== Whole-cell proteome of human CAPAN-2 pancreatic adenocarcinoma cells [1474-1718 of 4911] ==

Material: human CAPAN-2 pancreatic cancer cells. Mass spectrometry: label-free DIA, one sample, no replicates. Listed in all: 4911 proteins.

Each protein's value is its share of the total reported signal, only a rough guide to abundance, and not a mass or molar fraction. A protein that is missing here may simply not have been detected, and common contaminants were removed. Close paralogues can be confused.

1474. PECR, Peroxisomal trans-2-enoyl-CoA reductase [66 ppm]
1475. ME2, NAD-dependent malic enzyme, mitochondrial [66 ppm]
1476. BCCIP, BRCA2 and CDKN1A-interacting protein [66 ppm]
1477. SSH3, Protein phosphatase Slingshot homolog 3 [65 ppm]
1478. KDELR1, ER lumen protein-retaining receptor 1 [65 ppm]
1479. KPNA4, Importin subunit alpha-3 [65 ppm]
1480. SH3BGRL, Adapter SH3BGRL [65 ppm]
1481. RARRES1, Retinoic acid receptor responder protein 1 [65 ppm]
1482. ESRP1, Epithelial splicing regulatory protein 1 [65 ppm]
1483. UFL1, E3 UFM1-protein ligase 1 [65 ppm]
1484. UBTF, Nucleolar transcription factor 1 [65 ppm]
1485. SPR, Sepiapterin reductase [65 ppm]
1486. PSIP1, PC4 and SFRS1-interacting protein [65 ppm]
1487. TMX2, Thioredoxin-related transmembrane protein 2 [65 ppm]
1488. BRIX1, Ribosome biogenesis protein BRX1 homolog [65 ppm]
1489. CPSF7, Cleavage and polyadenylation specificity factor subunit 7 [64 ppm]
1490. NCSTN, Nicastrin [64 ppm]
1491. YBX3, Y-box-binding protein 3 [64 ppm]
1492. NUCB2, Nucleobindin-2 [64 ppm]
1493. CRAT, Carnitine O-acetyltransferase [64 ppm]
1494. PPCS, Phosphopantothenate--cysteine ligase [64 ppm]
1495. AGK, Acylglycerol kinase, mitochondrial [64 ppm]
1496. ABCF1, ATP-binding cassette sub-family F member 1 [64 ppm]
1497. NAXE, NAD(P)H-hydrate epimerase [64 ppm]
1498. DPP7, Dipeptidyl peptidase 2 [64 ppm]
1499. STRA6, Receptor for retinol uptake STRA6 [64 ppm]
1500. DNMT1, DNA (cytosine-5)-methyltransferase 1 [64 ppm]
1501. DHCR24, Delta(24)-sterol reductase [64 ppm]
1502. PYGL, Glycogen phosphorylase, liver form [64 ppm]
1503. MTX1, Metaxin-1 [64 ppm]
1504. SAMD9, Sterile alpha motif domain-containing protein 9 [63 ppm]
1505. LYPLAL1, Lysophospholipase-like protein 1 [63 ppm]
1506. MBNL1, Muscleblind-like protein 1 [63 ppm]
1507. ABHD12, Lysophosphatidylserine lipase ABHD12 [63 ppm]
1508. GSDMB, Gasdermin-B [63 ppm]
1509. SPCS3, Signal peptidase complex subunit 3 [63 ppm]
1510. SURF4, Surfeit locus protein 4 [63 ppm]
1511. DHFR, Dihydrofolate reductase [63 ppm]
1512. EPS8L1, Epidermal growth factor receptor kinase substrate 8-like protein 1 [63 ppm]
1513. STK24, Serine/threonine-protein kinase 24 [63 ppm]
1514. CXorf38, Uncharacterized protein CXorf38 [63 ppm]
1515. CUL2, Cullin-2 [62 ppm]
1516. PFN2, Profilin-2 [62 ppm]
1517. WDR12, Ribosome biogenesis protein WDR12 [62 ppm]
1518. AGO2, Protein argonaute-2 [62 ppm]
1519. ABCC3, ATP-binding cassette sub-family C member 3 [62 ppm]
1520. LAMTOR3, Ragulator complex protein LAMTOR3 [62 ppm]
1521. RBM47, RNA-binding protein 47 [62 ppm]
1522. DOCK5, Dedicator of cytokinesis protein 5 [62 ppm]
1523. GEMIN5, Gem-associated protein 5 [62 ppm]
1524. DIABLO, Diablo IAP-binding mitochondrial protein [61 ppm]
1525. LXN, Latexin [61 ppm]
1526. NHP2, H/ACA ribonucleoprotein complex subunit 2 [61 ppm]
1527. SORD, Sorbitol dehydrogenase [61 ppm]
1528. MRPS27, Small ribosomal subunit protein mS27 [61 ppm]
1529. ITGB6, Integrin beta-6 [61 ppm]
1530. PSMB10, Proteasome subunit beta type-10 [61 ppm]
1531. ARFGAP2, ADP-ribosylation factor GTPase-activating protein 2 [61 ppm]
1532. ATP1B3, Sodium/potassium-transporting ATPase subunit beta-3 [61 ppm]
1533. UQCR10, Cytochrome b-c1 complex subunit 9 [61 ppm]
1534. DRG1, Developmentally-regulated GTP-binding protein 1 [61 ppm]
1535. PSPC1, Paraspeckle component 1 [61 ppm]
1536. ASMTL, Probable bifunctional dTTP/UTP pyrophosphatase/methyltransferase protein [61 ppm]
1537. PNPT1, Polyribonucleotide nucleotidyltransferase 1, mitochondrial [61 ppm]
1538. GLUL, Glutamine synthetase [61 ppm]
1539. AKR7A3, Aldo-keto reductase family 7 member A3 [61 ppm]
1540. UBQLN1, Ubiquilin-1 [61 ppm]
1541. GET3, ATPase GET3 [61 ppm]
1542. KIF11, Kinesin-like protein KIF11 [61 ppm]
1543. TATDN1, Deoxyribonuclease TATDN1 [61 ppm]
1544. PPIF, Peptidyl-prolyl cis-trans isomerase F, mitochondrial [60 ppm]
1545. CHORDC1, Cysteine and histidine-rich domain-containing protein 1 [60 ppm]
1546. PSMB6, Proteasome subunit beta type-6 [60 ppm]
1547. PXN, Paxillin [60 ppm]
1548. PTER, N-acetyltaurine hydrolase [60 ppm]
1549. TXNDC12, Thioredoxin domain-containing protein 12 [60 ppm]
1550. NUP62, Nuclear pore glycoprotein p62 [60 ppm]
1551. NDUFAF2, NADH dehydrogenase [ubiquinone] 1 alpha subcomplex assembly factor 2 [60 ppm]
1552. CKMT1A, Creatine kinase U-type, mitochondrial [60 ppm]
1553. SCAMP3, Secretory carrier-associated membrane protein 3 [60 ppm]
1554. TRIP6, Thyroid receptor-interacting protein 6 [60 ppm]
1555. LSM4, U6 snRNA-associated Sm-like protein LSm4 [59 ppm]
1556. CELF1, CUGBP Elav-like family member 1 [59 ppm]
1557. HKDC1, Hexokinase HKDC1 [59 ppm]
1558. CPT2, Carnitine O-palmitoyltransferase 2, mitochondrial [59 ppm]
1559. KIF13B, Kinesin-like protein KIF13B [59 ppm]
1560. MYCBP, c-Myc-binding protein [59 ppm]
1561. ATP6V1B2, V-type proton ATPase subunit B, brain isoform [59 ppm]
1562. ATXN10, Ataxin-10 [59 ppm]
1563. COPZ1, Coatomer subunit zeta-1 [59 ppm]
1564. ACADVL, Very long-chain specific acyl-CoA dehydrogenase, mitochondrial [59 ppm]
1565. UNC45A, Protein unc-45 homolog A [59 ppm]
1566. SWAP70, Switch-associated protein 70 [58 ppm]
1567. CPNE3, Copine-3 [58 ppm]
1568. MTOR, Serine/threonine-protein kinase mTOR [58 ppm]
1569. HK2, Hexokinase-2 [58 ppm]
1570. LUC7L3, Luc7-like protein 3 [58 ppm]
1571. VPS4B, Vacuolar protein sorting-associated protein 4B [58 ppm]
1572. ACAT2, Acetyl-CoA acetyltransferase, cytosolic [58 ppm]
1573. PPP2R2A, Serine/threonine-protein phosphatase 2A 55 kDa regulatory subunit B alpha isoform [58 ppm]
1574. PRKRA, Interferon-inducible double-stranded RNA-dependent protein kinase activator A [58 ppm]
1575. SLTM, SAFB-like transcription modulator [58 ppm]
1576. AP2A2, AP-2 complex subunit alpha-2 [58 ppm]
1577. CYB5A, Cytochrome b5 [58 ppm]
1578. ACO1, Cytoplasmic aconitate hydratase [58 ppm]
1579. PTMS, Parathymosin [58 ppm]
1580. COX5B, Cytochrome c oxidase subunit 5B, mitochondrial [58 ppm]
1581. LSM6, U6 snRNA-associated Sm-like protein LSm6 [58 ppm]
1582. PMPCA, Mitochondrial-processing peptidase subunit alpha [58 ppm]
1583. PCMT1, Protein-L-isoaspartate(D-aspartate) O-methyltransferase [57 ppm]
1584. AIMP2, Aminoacyl tRNA synthase complex-interacting multifunctional protein 2 [57 ppm]
1585. NUP133, Nuclear pore complex protein Nup133 [57 ppm]
1586. PPID, Peptidyl-prolyl cis-trans isomerase D [57 ppm]
1587. WDR44, WD repeat-containing protein 44 [57 ppm]
1588. XPO7, Exportin-7 [57 ppm]
1589. SLC1A5, Neutral amino acid transporter B(0) [57 ppm]
1590. PRRC2C, Protein PRRC2C [57 ppm]
1591. PURA, Transcriptional activator protein Pur-alpha [57 ppm]
1592. THOC2, THO complex subunit 2 [57 ppm]
1593. CMAS, N-acylneuraminate cytidylyltransferase [57 ppm]
1594. LAMTOR5, Ragulator complex protein LAMTOR5 [56 ppm]
1595. ADPRS, ADP-ribosylhydrolase ARH3 [56 ppm]
1596. CD44, CD44 antigen [56 ppm]
1597. IST1, IST1 homolog [56 ppm]
1598. PPP6R3, Serine/threonine-protein phosphatase 6 regulatory subunit 3 [56 ppm]
1599. VILL, Villin-like protein [56 ppm]
1600. RPA3, Replication protein A 14 kDa subunit [56 ppm]
1601. PRPF31, U4/U6 small nuclear ribonucleoprotein Prp31 [56 ppm]
1602. PRPF3, U4/U6 small nuclear ribonucleoprotein Prp3 [56 ppm]
1603. ACBD3, Golgi resident protein GCP60 [56 ppm]
1604. CUL1, Cullin-1 [56 ppm]
1605. ACTL6A, Actin-like protein 6A [56 ppm]
1606. FAHD1, Oxaloacetate tautomerase FAHD1, mitochondrial [56 ppm]
1607. MRPS22, Small ribosomal subunit protein mS22 [56 ppm]
1608. TNPO3, Transportin-3 [56 ppm]
1609. ABCD3, ATP-binding cassette sub-family D member 3 [56 ppm]
1610. ARL8B, ADP-ribosylation factor-like protein 8B [55 ppm]
1611. MECR, Enoyl-[acyl-carrier-protein] reductase, mitochondrial [55 ppm]
1612. ACACA, Acetyl-CoA carboxylase 1 [55 ppm]
1613. ITPA, Inosine triphosphate pyrophosphatase [55 ppm]
1614. NRDC, Nardilysin [55 ppm]
1615. ILK, Scaffold protein ILK [55 ppm]
1616. HTATSF1, 17S U2 SnRNP complex component HTATSF1 [55 ppm]
1617. GGCT, Gamma-glutamylcyclotransferase [55 ppm]
1618. BRD4, Bromodomain-containing protein 4 [55 ppm]
1619. SRSF9, Serine/arginine-rich splicing factor 9 [55 ppm]
1620. TAPBP, Tapasin [55 ppm]
1621. RBM10, RNA-binding protein 10 [55 ppm]
1622. NIBAN1, Protein Niban 1 [55 ppm]
1623. PFDN5, Prefoldin subunit 5 [55 ppm]
1624. CDK11B, Cyclin-dependent kinase 11B [54 ppm]
1625. AKR1A1, Aldo-keto reductase family 1 member A1 [54 ppm]
1626. RELA, Transcription factor p65 [54 ppm]
1627. COPG2, Coatomer subunit gamma-2 [54 ppm]
1628. COPS6, COP9 signalosome complex subunit 6 [54 ppm]
1629. ACOX1, Peroxisomal acyl-coenzyme A oxidase 1 [54 ppm]
1630. RBM17, Splicing factor 45 [54 ppm]
1631. GBF1, Golgi-specific brefeldin A-resistance guanine nucleotide exchange factor 1 [54 ppm]
1632. PITPNB, Phosphatidylinositol transfer protein beta isoform [54 ppm]
1633. NFKB2, Nuclear factor NF-kappa-B p100 subunit [54 ppm]
1634. EDF1, Endothelial differentiation-related factor 1 [54 ppm]
1635. S100A14, Protein S100-A14 [54 ppm]
1636. MIX23, Protein MIX23 [54 ppm]
1637. PKN2, Serine/threonine-protein kinase N2 [54 ppm]
1638. LSM8, U6 snRNA-associated Sm-like protein LSm8 [54 ppm]
1639. RAE1, mRNA export factor RAE1 [54 ppm]
1640. NCBP1, Nuclear cap-binding protein subunit 1 [54 ppm]
1641. RPL37A, Large ribosomal subunit protein eL43 [53 ppm]
1642. FDXR, NADPH:adrenodoxin oxidoreductase, mitochondrial [53 ppm]
1643. MAP2K1, Dual specificity mitogen-activated protein kinase kinase 1 [53 ppm]
1644. EMC1, ER membrane protein complex subunit 1 [53 ppm]
1645. POLD1, DNA polymerase delta catalytic subunit [53 ppm]
1646. FKBP8, Peptidyl-prolyl cis-trans isomerase FKBP8 [53 ppm]
1647. GRN, Progranulin [53 ppm]
1648. GBP2, Guanylate-binding protein 2 [53 ppm]
1649. SLC25A4, ADP/ATP translocase 1 [53 ppm]
1650. CHERP, Calcium homeostasis endoplasmic reticulum protein [53 ppm]
1651. ELMO2, Engulfment and cell motility protein 2 [53 ppm]
1652. NUP214, Nuclear pore complex protein Nup214 [53 ppm]
1653. ARHGAP12, Rho GTPase-activating protein 12 [53 ppm]
1654. AKAP12, A-kinase anchor protein 12 [53 ppm]
1655. MAPK3, Mitogen-activated protein kinase 3 [52 ppm]
1656. ENAH, Protein enabled homolog [52 ppm]
1657. SYNJ2BP, Synaptojanin-2-binding protein [52 ppm]
1658. DDI2, Protein DDI1 homolog 2 [52 ppm]
1659. FAM83H, Protein FAM83H [52 ppm]
1660. TP53BP1, TP53-binding protein 1 [52 ppm]
1661. EMD, Emerin [52 ppm]
1662. NADK2, NAD kinase 2, mitochondrial [52 ppm]
1663. NAP1L1, Nucleosome assembly protein 1-like 1 [52 ppm]
1664. TLR3, Toll-like receptor 3 [52 ppm]
1665. GPAT3, Glycerol-3-phosphate acyltransferase 3 [52 ppm]
1666. MMUT, Methylmalonyl-CoA mutase, mitochondrial [52 ppm]
1667. ECPAS, Proteasome adapter and scaffold protein ECM29 [52 ppm]
1668. MET, Hepatocyte growth factor receptor [52 ppm]
1669. UCHL5, Ubiquitin carboxyl-terminal hydrolase isozyme L5 [52 ppm]
1670. SH3GLB1, Endophilin-B1 [51 ppm]
1671. MTHFD1L, Monofunctional C1-tetrahydrofolate synthase, mitochondrial [51 ppm]
1672. NAE1, NEDD8-activating enzyme E1 regulatory subunit [51 ppm]
1673. EIF3J, Eukaryotic translation initiation factor 3 subunit J [51 ppm]
1674. NPTN, Neuroplastin [51 ppm]
1675. MRPS9, Small ribosomal subunit protein uS9m [51 ppm]
1676. SIN3A, Paired amphipathic helix protein Sin3a [51 ppm]
1677. GNG5, Guanine nucleotide-binding protein G(I)/G(S)/G(O) subunit gamma-5 [51 ppm]
1678. GLRX3, Glutaredoxin-3 [51 ppm]
1679. CDA, Cytidine deaminase [51 ppm]
1680. CAV2, Caveolin-2 [51 ppm]
1681. DNAJA3, DnaJ homolog subfamily A member 3, mitochondrial [51 ppm]
1682. TANGO6, Transport and Golgi organization protein 6 homolog [51 ppm]
1683. EWSR1, RNA-binding protein EWS [51 ppm]
1684. PHF5A, PHD finger-like domain-containing protein 5A [51 ppm]
1685. NPC2, NPC intracellular cholesterol transporter 2 [51 ppm]
1686. CYP4F12, Cytochrome P450 4F12 [51 ppm]
1687. SEPHS1, Selenide, water dikinase 1 [51 ppm]
1688. NFKB1, Nuclear factor NF-kappa-B p105 subunit [51 ppm]
1689. CD74, HLA class II histocompatibility antigen gamma chain [51 ppm]
1690. GTPBP4, GTP-binding protein 4 [51 ppm]
1691. AIP, AH receptor-interacting protein [51 ppm]
1692. KRAS, GTPase KRas [51 ppm]
1693. THUMPD1, THUMP domain-containing protein 1 [50 ppm]
1694. ARHGEF1, Rho guanine nucleotide exchange factor 1 [50 ppm]
1695. UBXN1, UBX domain-containing protein 1 [50 ppm]
1696. DAZAP1, DAZ-associated protein 1 [50 ppm]
1697. ENSA, Alpha-endosulfine [50 ppm]
1698. AK1, Adenylate kinase isoenzyme 1 [50 ppm]
1699. TUBB3, Tubulin beta-3 chain [50 ppm]
1700. PRKAG1, 5'-AMP-activated protein kinase subunit gamma-1 [50 ppm]
1701. SNRPF, Small nuclear ribonucleoprotein F [50 ppm]
1702. LAMTOR1, Ragulator complex protein LAMTOR1 [50 ppm]
1703. PREP, Prolyl endopeptidase [50 ppm]
1704. DNAJC13, DnaJ homolog subfamily C member 13 [50 ppm]
1705. TMEM214, Transmembrane protein 214 [50 ppm]
1706. ARPC5L, Actin-related protein 2/3 complex subunit 5-like protein [50 ppm]
1707. GHITM, Growth hormone-inducible transmembrane protein [50 ppm]
1708. SMPD4, Sphingomyelin phosphodiesterase 4 [50 ppm]
1709. CUL3, Cullin-3 [50 ppm]
1710. DFFA, DNA fragmentation factor subunit alpha [50 ppm]
1711. TUBG1, Tubulin gamma-1 chain [50 ppm]
1712. PSMA2, Proteasome subunit alpha type-2 [49 ppm]
1713. YTHDF3, YTH domain-containing family protein 3 [49 ppm]
1714. HINT2, Adenosine 5'-monophosphoramidase HINT2 [49 ppm]
1715. ARHGEF16, Rho guanine nucleotide exchange factor 16 [49 ppm]
1716. TMX3, Protein disulfide-isomerase TMX3 [49 ppm]
1717. STX12, Syntaxin-12 [49 ppm]
1718. F11R, Junctional adhesion molecule A [49 ppm]